== Uncharacterized protein (CHLRE_12g510000v5), Chlamydomonas reinhardtii ==

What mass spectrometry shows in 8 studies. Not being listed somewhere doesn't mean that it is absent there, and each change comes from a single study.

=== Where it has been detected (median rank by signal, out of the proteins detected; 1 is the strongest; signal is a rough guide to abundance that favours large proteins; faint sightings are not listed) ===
• cultured cells	rank 2100 of 4500 (6 studies, 1100 to 3800)

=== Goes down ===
• high light for 24 h vs normal light [Chlamydomonas reinhardtii cells grown photoautotrophically in TP medium (strains CC-124, CC-125 and CC-4375 IFT46::YFP)]: 1.7-fold (n=12)

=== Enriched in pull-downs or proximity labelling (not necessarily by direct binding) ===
• uL5c-HA pull-down vs untagged control, both after 15 min at 40 °C [anti-HA pull-downs of plastid ribosomes (uL5c-HA) from Chlamydomonas reinhardtii CC-1690 cells vs anti-HA pull-downs from Chlamydomonas reinhardtii CC-1690 cells without HA-tagged protein]: quantified only in L5-HA 15 min heat (n=3)